Polar metabolites in mouse liver extracted with a methanol–ammonium acetate–ascorbate buffer (HILIC LC-MS)

Small pieces of liver from C57BL/6 mice were homogenised on ice in cold 80% methanol containing ammonium acetate and sodium ascorbate. The extracts were analysed by hydrophilic interaction chromatography on a ZIC-pHILIC column coupled to an Orbitrap mass spectrometer. The work was part of an effort to optimise the measurement of redox-active metabolites such as glutathione and the NAD(P) cofactors, which oxidise easily during sample handling.

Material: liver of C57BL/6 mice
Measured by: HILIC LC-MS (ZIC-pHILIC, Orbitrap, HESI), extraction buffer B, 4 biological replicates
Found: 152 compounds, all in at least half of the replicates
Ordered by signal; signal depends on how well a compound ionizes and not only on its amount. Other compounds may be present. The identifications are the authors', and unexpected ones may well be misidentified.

Betaine
Lactic acid
Glutathione
Phosphocholine
Glutamine
Glycerophosphocholine
Taurine
CAR 2:0
Carnitine
Nicotinamide
Histidine
Creatine
Proline
Inosine
Hypoxanthine
Phenylalanine
AMP
Leucine
CAR 4:0
Xanthine
Alanine
Malic acid
Glycerol 3-phosphate
Adenosine
S-Adenosylhomocysteine
Glutamic acid
Lysine
Uric acid
Glutathione disulfide
CAR 3:0
Glucose
NAD+
N-Acetylglutamine
Isoleucine
S-Adenosylmethionine
Valine
Succinic acid
Tyrosine
Threonine
Methionine
Glyceric acid
Tryptophan
Pantothenic acid
Dimethylglycine
3-Hydroxybutyric acid
N-Acetylglutamic acid
Ornithine
UMP
Palmitic acid
Citrulline
IMP
Aspartic acid
UDP-N-acetylglucosamine
Hydroxyproline or 5-Aminolevulinic acid
2-Hydroxyglutaric acid
Creatinine
Pipecolic acid
NADH
UDP-hexose
Adenine
CAR 5:0
ADP
2-Hydroxybutyric acid
GMP
UDP
Citric acid
beta-Alanine
Glucose 6-phosphate
NADP+
Fructose 6-phosphate or Glucose 1-phosphate
2-Aminobutyric acid
Arginine
Asymmetric dimethylarginine
Coenzyme A
Fumaric acid
Xanthosine
Phosphoethanolamine
Glycine
Itaconic acid
Sedoheptulose 7-phosphate
Guanidoacetic acid
Saccharopine
Serine
3-Ureidopropionic acid
Sarcosine
Guanosine
N-Acetylserine
Asparagine
2-Aminoadipic acid
Acetyl-CoA
Argininosuccinic acid
3-Phosphoglyceric acid
DHAP
N2-Acetyllysine
Hypotaurine
Choline
Homocitrulline
Cytidine
Guanine
Anserine
ADP-ribose
Lipoic acid
Uridine
Urocanic acid
5'-Methylthioadenosine
Deoxycytidine
Pyruvic acid
N-Acetylaspartic acid
Cystathionine
Phosphocreatine
N-Acetylornithine
Methionine sulfoxide
2-Oxoglutaric acid
N-Acetylphenylalanine
Cytosine
4-Aminobenzoic acid
N-Acetylmethionine
CMP
ATP
N-Formylmethionine
gamma-Glutamylalanine
Phosphoenolpyruvic acid
Orotic acid
Carnosine
Pseudouridine
Erythrose 4-phosphate
Kynurenine
6-Phosphogluconic acid
cis-Aconitic acid
Ribose 1-phosphate
cAMP
Uracil
N-Acetylcysteine
NADPH
N-Acetylalanine
GDP
AICAR
Carbamoylaspartic acid
Pyridoxine
Pyridoxal
3-Methyl-2-oxovaleric acid
Kynurenic acid
Fructose 1,6-bisphosphate
2,3-Bisphosphoglyceric acid
Biotin
Cystine
CDP
Glycineamide ribonucleotide
dTMP
Thiamine
UTP
GTP

Reduced glutathione ranks far above its disulfide, as expected when thiol oxidation during extraction is kept low. Choline-pathway metabolites (betaine, phosphocholine and glycerophosphocholine) sit among the strongest signals, and urea-cycle intermediates including citrulline, ornithine and argininosuccinic acid were detected. Signal intensity also depends on how well each compound ionises, so the ranking does not directly give relative concentrations.